**Unconventional myosin-Id (Myo1d), Rattus norvegicus**

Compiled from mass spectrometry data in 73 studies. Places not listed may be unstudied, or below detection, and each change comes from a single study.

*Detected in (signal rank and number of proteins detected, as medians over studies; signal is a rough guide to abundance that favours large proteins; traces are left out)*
• biotube graft [rank 81 of 1600 (1 study)]
• lateral septum [rank 200 of 3800 (1 study)]
• Sertoli cells [rank 230 of 4400 (1 study)]
• glomerulus [rank 340 of 6200 (1 study)]
• trigeminal ganglion [rank 320 of 4800 (1 study)]
• cerebellar white matter [rank 390 of 4900 (1 study)]
• bone marrow mesenchymal stromal cells [rank 620 of 7300 (1 study)]
• INS-1 cells [rank 520 of 5000 (1 study)]
• INS-1 832/13 cells [rank 440 of 3200 (1 study)]
• prostate [rank 510 of 3900 (1 study)]
• hippocampus [rank 640 of 4200 (8 studies, middle half 380 to 1100)]
• nucleus accumbens [rank 840 of 5900 (2 studies, 610 to 1100)]
• neurointermediate lobe of pituitary [rank 1100 of 7400 (2 studies, 910 to 1200)]
• frontal cortex [rank 960 of 5800 (2 studies, 520 to 1400)]
• kidney tubules [rank 980 of 5900 (1 study)]
• spinal cord [rank 970 of 5500 (4 studies, 690 to 1500)]
• colon [rank 550 of 1800 (1 study)]
• lung [rank 970 of 5100 (3 studies, 610 to 1300)]
• urine [rank 590 of 1900 (1 study)]
• brain [rank 800 of 3300 (7 studies, 400 to 1500)]
• neocortex [rank 870 of 3300 (1 study)]
• medial prefrontal cortex [rank 1100 of 4500 (1 study)]
• cardiomyocyte-neuron co-culture [rank 800 of 2500 (1 study)]
• C6 cells [rank 710 of 1300 (1 study)]
• kidney [rank 1300 of 4000 (6 studies, 990 to 1400)]
• spinal dorsal horn [rank 860 of 1700 (1 study)]
• cochlea [rank 1000 of 2000 (1 study)]
• cerebellum molecular layer [rank 1600 of 5100 (1 study)]
• cardiomyocytes [rank 1700 of 5500 (1 study)]
• spermatocytes [rank 1600 of 4300 (1 study)]
• cerebral cortex [rank 1600 of 3900 (1 study)]
• liver [rank 1500 of 3400 (11 studies, middle half 1100 to 1700)]
• INS-1E cells [rank 2000 of 6300 (2 studies, 700 to 3400)]
• submandibular gland [rank 1900 of 4700 (1 study)]
• medial amygdala [rank 1900 of 4500 (1 study)]
• spleen [rank 1500 of 2600 (1 study)]
• spermatids [rank 2000 of 4200 (1 study)]
• astrocytes [rank 2000 of 3700 (1 study)]
• PC12 cells [rank 2000 of 3600 (1 study)]
• heart [rank 2500 of 5500 (4 studies, 1600 to 4200)]
• cardiac fibroblasts [rank 1800 of 2800 (1 study)]
• oligodendrocyte precursor cells [rank 2100 of 3400 (1 study)]
• testis [rank 2000 of 3000 (4 studies, 1800 to 3100)]
• atrial cardiomyocytes [rank 3000 of 4400 (1 study)]

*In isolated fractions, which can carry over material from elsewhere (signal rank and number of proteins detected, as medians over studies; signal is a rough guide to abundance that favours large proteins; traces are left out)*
• INS-1E cells, nucleus [rank 540 of 9300 (1 study)]
• L6 myoblasts, membranes [rank 460 of 6200 (1 study)]
• frontal cortex, synaptosomes [rank 540 of 6700 (1 study)]
• PC12 cells, culture medium [rank 390 of 1900 (1 study)]
• spermatids, manchette [rank 380 of 1700 (1 study)]
• cultured neuronal cells, culture medium [rank 810 of 2900 (1 study)]
• INS-1E cells, membranes [rank 2400 of 9300 (1 study)]

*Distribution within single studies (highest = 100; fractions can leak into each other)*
• lung 100, brain 91, kidney 59, liver 22, down to heart 14
• lung 100, kidney 74, testis 20
• tumor cell spheroids 100, angiotumoroids 30, microvascular fragment spheroids 21
• fractions of INS-1E cells: nucleus 100, cytoplasm 9, membranes 8, whole 5

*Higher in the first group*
• neonatal rat ventricular myocytes in culture | Tbx18 transduction vs GFP transduction | 2.4-fold (n=5)
• rat primary oligodendrocyte precursor cells differentiated into oligodendrocytes in culture for 72 h after siRNA electroporation | Fbxw7 siRNA knockdown vs non-targeting control siRNA | 2.1-fold (n=5)

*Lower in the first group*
• angiotumoroids of primary rat breast tumor cells co-cultured with adipose-derived microvascular fragments in low-attachment culture vs spheroids of primary rat breast tumor cells grown in low-attachment culture | angiotumoroid (tumor cells plus microvascular fragments) vs tumor cell spheroid | 3.2-fold (n=4)
• hippocampus of 8.5-month-old male rats | NHE6 knockout vs wild type | 1.5-fold (n=7)
• membrane-enriched fraction of rat L6 myoblast cell line differentiated into myotubes | 3 days of differentiation vs undifferentiated myoblasts | 1.3-fold (n=3)
• membrane-enriched fraction of rat L6 myoblast cell line differentiated into myotubes | 7-day myotubes vs undifferentiated myoblasts | 1.5-fold (n=3)

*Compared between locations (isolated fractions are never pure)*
• Rattus norvegicus brain | synaptic vesicle fraction vs synaptosome fraction | 2.7-fold lower (n=3)
• Rattus norvegicus | brain vs liver | 3.1-fold higher (n=3)
• Rattus norvegicus | C6 glioma cells vs astrocytes | quantified only in Astrocytes alone (n=11)
• Rattus norvegicus | cardiac fibroblasts vs cardiomyocytes | 2.2-fold higher (n=3)
• Rattus norvegicus INS-1E cells | nucleus vs total lysate | 16-fold higher (n=3)
• Rattus norvegicus | kidney vs liver | 1.7-fold higher (n=3)
• Rattus norvegicus | tubules vs glomeruli, after ex vivo perifusion | 3.8-fold lower (n=3)
• Rattus norvegicus | liver vs brain | 4.3-fold lower (n=8, technical repeats)
• Rattus norvegicus | skeletal muscle vs heart | 33-fold higher (n=8, technical repeats)
• Rattus norvegicus | testis vs kidney | 3.5-fold lower (n=4)